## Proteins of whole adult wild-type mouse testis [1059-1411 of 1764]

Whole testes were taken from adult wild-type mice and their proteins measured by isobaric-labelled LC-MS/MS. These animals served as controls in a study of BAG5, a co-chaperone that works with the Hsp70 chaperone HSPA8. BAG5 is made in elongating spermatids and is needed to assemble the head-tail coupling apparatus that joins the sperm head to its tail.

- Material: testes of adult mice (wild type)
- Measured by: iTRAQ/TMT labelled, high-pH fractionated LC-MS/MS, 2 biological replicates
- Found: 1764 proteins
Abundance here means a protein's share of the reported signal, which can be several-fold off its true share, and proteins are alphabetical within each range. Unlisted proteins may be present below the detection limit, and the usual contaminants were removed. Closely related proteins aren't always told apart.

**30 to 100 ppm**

| gene | accession |
| --- | --- |
| Abcb6 | Q9DC29 |
| Abcf3 | Q8K268 |
| Acsbg3 | Q08EE8 |
| Acsl4 | Q9QUJ7 |
| Actl9 | Q8CG27 |
| Actr1b | Q8R5C5 |
| Actrt2 | Q9D9L5 |
| Actrt3 | Q8BXF8 |
| Adam6b | Q6IMH7 |
| Ado | Q6PDY2 |
| Aldoc | P05063 |
| Angel2 | Q8K1C0 |
| Ano10 | Q8BH79 |
| Anxa11 | P97384 |
| Anxa3 | O35639 |
| Aoc3 | O70423 |
| Ap3b1 | Q9Z1T1 |
| Ap3d1 | O54774 |
| Appl1 | Q8K3H0 |
| Arf6 | P62331 |
| Arfgap2 | Q99K28 |
| Arfip1 | G5E8V9 |
| Arih1 | Q9Z1K5 |
| Arl6ip5 | Q8R5J9 |
| Arpc5 | Q9CPW4 |
| Arxes2 | C0HK80 |
| Asb9 | Q91ZT8 |
| Atp2b1 | G5E829 |
| Atp6v1d | P57746 |
| Atp6v1f | Q9D1K2 |
| Bag1 | Q60739 |
| Bag2 | Q91YN9 |
| Baz1b | Q9Z277 |
| BC048507 | Q80ZS7 |
| Bcs1l | Q9CZP5 |
| Bdh1 | Q80XN0 |
| Bola1 | Q9D8S9 |
| Bola2 | Q8BGS2 |
| Ca1 | P13634 |
| Cab39 | Q06138 |
| Cacybp | Q9CXW3 |
| Capns1 | O88456 |
| Catsper4 | Q8BVN3 |
| Catsperb | A2RTF1 |
| Catsperg2 | C6KI89 |
| Catsperz | Q9CQP8 |
| Cbx5 | Q61686 |
| Ccar1 | Q8CH18 |
| Ccdc65 | Q8VHI7 |
| Cd2ap | Q9JLQ0 |
| Cd55 | Q61475 |
| Cdk5rap3 | Q99LM2 |
| Celf1 | P28659 |
| Cers2 | Q924Z4 |
| Cetn1 | P41209 |
| Cfap161 | Q6P8Y0 |
| Cfap251 | E9Q743 |
| Cfap91 | Q8BRC6 |
| Cisd2 | Q9CQB5 |
| Clptm1 | Q8VBZ3 |
| Clptm1l | Q8BXA5 |
| Clybl | Q8R4N0 |
| Cog4 | Q8R1U1 |
| Cog5 | Q8C0L8 |
| Cog6 | Q8R3I3 |
| Col5a2 | Q3U962 |
| Colgalt1 | Q8K297 |
| Comt | O88587 |
| Cope | O89079 |
| Cops5 | O35864 |
| Cops7a | Q9CZ04 |
| Cpped1 | Q8BFS6 |
| Crisp2 | P16563 |
| Crot | Q9DC50 |
| Cse1l | Q9ERK4 |
| Ctsb | P10605 |
| Cul4b | A2A432 |
| Cyp20a1 | Q8BKE6 |
| Dab2 | P98078 |
| Dbnl | Q62418 |
| Dbt | P53395 |
| Dcaf8 | Q8N7N5 |
| Dcakd | Q8BHC4 |
| Ddx23 | D3Z0M9 |
| Ddx39b | Q9Z1N5 |
| Ddx42 | Q810A7 |
| Dek | Q7TNV0 |
| Dgat1 | Q9Z2A7 |
| Dhodh | O35435 |
| Dnah7a | E9Q0T8 |
| Dnai4 | E9PYY5 |
| Dnai7 | Q6TDU8 |
| Dnaja3 | Q99M87 |
| Dnajb12 | Q9QYI4 |
| Dnajb8 | Q9QYI7 |
| Dnajc5b | Q9CQ94 |
| Dpep1 | P31428 |
| Dpy19l1 | A6X919 |
| Dpy30 | Q99LT0 |
| Drc3 | Q9D5E4 |
| Drc7 | Q6V3W6 |
| Dync1li1 | Q8R1Q8 |
| Dynlrb2 | Q9DAJ5 |
| Dynlt2b | Q9CQ66 |
| Echdc1 | Q9D9V3 |
| Efcab5 | A0JP43 |
| Efl1 | Q8C0D5 |
| Ehd2 | Q8BH64 |
| Eif3g | Q9Z1D1 |
| Elp1 | Q7TT37 |
| Emc2 | Q9CRD2 |
| Emc3 | Q99KI3 |
| Emc8 | O70378 |
| Endod1 | Q8C522 |
| Erlec1 | Q8VEH8 |
| Ermp1 | Q3UVK0 |
| Esd | Q9R0P3 |
| Exoc8 | Q6PGF7 |
| Fads2 | Q9Z0R9 |
| Faf1 | P54731 |
| Fam114a2 | Q8VE88 |
| FAM120A | Q6A0A9 |
| Fam136a | Q9CR98 |
| Fam169a | Q5XG69 |
| Fam78a | Q8C552 |
| Fam98a | Q3TJZ6 |
| Fis1 | Q9CQ92 |
| Fmo2 | Q8K2I3 |
| Gaa | P70699 |
| Gak | Q99KY4 |
| Galns | Q571E4 |
| Galnt1 | Q3UFE4 |
| Gars1 | Q9CZD3 |
| Gcat | O88986 |
| Gclc | P97494 |
| Gde1 | Q9JL56 |
| Gdi1 | P50396 |
| Gfm1 | Q8K0D5 |
| Ggct | Q9D7X8 |
| Glb1l | Q8VC60 |
| Glipr1l3 | A0A1W2P7V2 |
| Glrx5 | Q80Y14 |
| Glt8d1 | Q6NSU3 |
| Gm136 | Q3V037 |
| Gm50092 | A0A3Q4EGK1 |
| Gm7073 | E9QAS1 |
| Gmds | Q8K0C9 |
| Gmppb | Q8BTZ7 |
| Gnpda2 | Q9CRC9 |
| Golm2 | Q6P2L7 |
| Gopc | Q8BH60 |
| Gpr108 | Q91WD0 |
| Gpx1 | P11352 |
| Grpel1 | Q99LP6 |
| Gstt2 | Q61133 |
| Gstz1 | Q9WVL0 |
| Hcfc1 | Q61191 |
| Herc4 | Q6PAV2 |
| Hgsnat | Q3UDW8 |
| Hmgcs1 | Q8JZK9 |
| Hnrnpa0 | Q9CX86 |
| Hsbp1 | Q9CQZ1 |
| Hsd17b11 | Q9EQ06 |
| Hsdl1 | Q8BTX9 |
| Hspa13 | Q8BM72 |
| Hspbp1 | Q99P31 |
| Idi1 | P58044 |
| Ift56 | Q8BS45 |
| Ik | Q9Z1M8 |
| Ilvbl | Q8BU33 |
| Inpp1 | P49442 |
| Insl6 | Q9QY05 |
| Iqcg | Q80W32 |
| Iqub | Q8CDK3 |
| Irgm1 | Q60766 |
| Iscu | Q9D7P6 |
| Ist1 | Q9CX00 |
| Itga1 | Q3V3R4 |
| Itpr1 | P11881 |
| Jagn1 | Q5XKN4 |
| Jup | Q02257 |
| Kgd4 | Q9CQX8 |
| Kiaa2013 | Q91X21 |
| Kyat3 | Q71RI9 |
| Lama2 | Q60675 |
| Lonp2 | Q9DBN5 |
| Lrrd1 | Q8C0R9 |
| Macrod1 | Q922B1 |
| Mdp1 | Q9D967 |
| Mgst1 | Q91VS7 |
| Mlycd | Q99J39 |
| Mpst | Q99J99 |
| Mrrf | Q9D6S7 |
| Msra | Q9D6Y7 |
| Mthfd2 | P18155 |
| Mtr | A6H5Y3 |
| Mtres1 | Q9CQF4 |
| Mttp | O08601 |
| Mvp | Q9EQK5 |
| Mycbp2 | Q7TPH6 |
| Myh14 | Q6URW6 |
| Myo7a | P97479 |
| Nbas | E9Q411 |
| Ncstn | P57716 |
| Ndufb7 | Q9CR61 |
| Ndufv3 | Q8BK30 |
| Nedd4 | P46935 |
| Nenf | Q9CQ45 |
| Nt5c1b | Q91YE9 |
| Nt5c3b | Q3UFY7 |
| Nudt18 | Q3U2V3 |
| Nudt19 | P11930 |
| Nudt21 | Q9CQF3 |
| Nudt5 | Q9JKX6 |
| Nudt9 | Q8BVU5 |
| Nup98 | Q6PFD9 |
| Odad1 | Q3UX62 |
| Odr4 | Q4PJX1 |
| Pak2 | Q8CIN4 |
| Pbp2 | Q8VIN1 |
| Pcyt1a | P49586 |
| Pdcd10 | Q8VE70 |
| Pde8a | O88502 |
| Pdk2 | Q9JK42 |
| Pdxk | Q8K183 |
| Pdzd8 | B9EJ80 |
| Pecr | Q99MZ7 |
| Pex11g | Q6P6M5 |
| Pfdn2 | O70591 |
| Pfn3 | Q9DAD6 |
| Pi4ka | E9Q3L2 |
| Pip4k2c | Q91XU3 |
| Plbd2 | Q3TCN2 |
| Pld3 | O35405 |
| Plgrkt | Q9D3P8 |
| Plin3 | Q9DBG5 |
| Plpp6 | Q9D4F2 |
| Plrg1 | Q922V4 |
| Pmpcb | Q9CXT8 |
| Pnpla8 | Q8K1N1 |
| Polr2b | Q8CFI7 |
| Ppp1r2 | Q9DCL8 |
| Ppp3r2 | Q63811 |
| Ppp6c | Q9CQR6 |
| Prkra | Q9WTX2 |
| Prr27 | Q3SYJ2 |
| Prrc1 | Q3UPH1 |
| Prune1 | Q8BIW1 |
| Psma8 | Q9CWH6 |
| Psmd10 | Q9Z2X2 |
| Psph | Q99LS3 |
| Ptgds | O09114 |
| Ptpmt1 | Q66GT5 |
| Purb | O35295 |
| Pyroxd2 | Q3U4I7 |
| Pzp | Q61838 |
| QNG1 | G3X8U3 |
| Qsox1 | Q8BND5 |
| Rab21 | P35282 |
| Rab8b | P61028 |
| Ralb | Q9JIW9 |
| Rangrf | Q9JIB0 |
| Rars1 | Q9D0I9 |
| Rbm17 | Q8JZX4 |
| Rbm25 | B2RY56 |
| Rbm8a | Q9CWZ3 |
| Rcc1 | Q8VE37 |
| Retreg3 | Q9CQV4 |
| Rexo2 | Q9D8S4 |
| Rheb | Q921J2 |
| Rida | P52760 |
| Rpia | P47968 |
| Rpl34 | Q9D1R9 |
| Rps27l | Q6ZWY3 |
| Rps6ka3 | P18654 |
| Rras2 | P62071 |
| Rsu1 | Q01730 |
| Samd15 | F6XZJ7 |
| Scrn2 | Q8VCA8 |
| Sec16a | E9QAT4 |
| Selenot | P62342 |
| Selenow | P63300 |
| Sephs2 | P97364 |
| Septin10 | Q8C650 |
| Septin11 | Q8C1B7 |
| Septin6 | Q9R1T4 |
| Slc30a7 | Q9JKN1 |
| Slc30a9 | Q5IRJ6 |
| Slc33a1 | Q99J27 |
| Slc35b2 | Q91ZN5 |
| Smarca2 | Q6DIC0 |
| Smarca4 | Q3TKT4 |
| Smarcc1 | P97496 |
| Smarcd2 | Q99JR8 |
| Smarce1 | O54941 |
| Smc3 | Q9CW03 |
| Smchd1 | Q6P5D8 |
| Smu1 | Q3UKJ7 |
| Snap23 | O09044 |
| Snrnp40 | Q6PE01 |
| Snrpb | P27048 |
| Snrpb2 | Q9CQI7 |
| Snx2 | Q9CWK8 |
| Spaca3 | Q9D9X8 |
| Spag8 | Q3V0Q6 |
| Spr | Q64105 |
| Ssna1 | Q9JJ94 |
| Ssrp1 | Q08943 |
| Stk11 | Q9WTK7 |
| Sts | P50427 |
| Stx4 | P70452 |
| Sun2 | Q8BJS4 |
| Susd2 | Q9DBX3 |
| Sympk | Q80X82 |
| Tbcb | Q9D1E6 |
| Tbcd | Q8BYA0 |
| Tbcel | Q8C5W3 |
| Tbl1xr1 | Q8BHJ5 |
| Tex55 | A6X8Z9 |
| Tha1 | Q6XPS7 |
| Them4 | Q3UUI3 |
| Tmem165 | P52875 |
| Tmem177 | Q8BPE4 |
| Tmem30a | Q8VEK0 |
| Tmem43 | Q9DBS1 |
| Tmod3 | Q9JHJ0 |
| Tmx3 | Q8BXZ1 |
| Tomm34 | Q9CYG7 |
| Tpd52l1 | O54818 |
| Tppp3 | Q9CRB6 |
| Trappc12 | Q8K2L8 |
| Tssk4 | Q9D411 |
| Tssk6 | Q925K9 |
| Ttc21a | Q8C0S4 |
| Ttc38 | A3KMP2 |
| Ttc39d | Q0VF76 |
| Txndc12 | Q9CQU0 |
| Txnrd1 | Q9JMH6 |
| U2surp | Q6NV83 |
| Uap1l1 | Q3TW96 |
| Ubqln2 | Q9QZM0 |
| Uchl5 | Q9WUP7 |
| Ugt1a7 | Q6ZQM8 |
| Upf1 | Q9EPU0 |
| Uso1 | Q9Z1Z0 |
| Usp15 | Q8R5H1 |
| Usp39 | Q3TIX9 |
| Vta1 | Q9CR26 |
| Vwa5a | Q99KC8 |
| Wdr77 | Q99J09 |
| Xrn2 | Q9DBR1 |
| Yipf3 | Q3UDR8 |
| Zw10 | O54692 |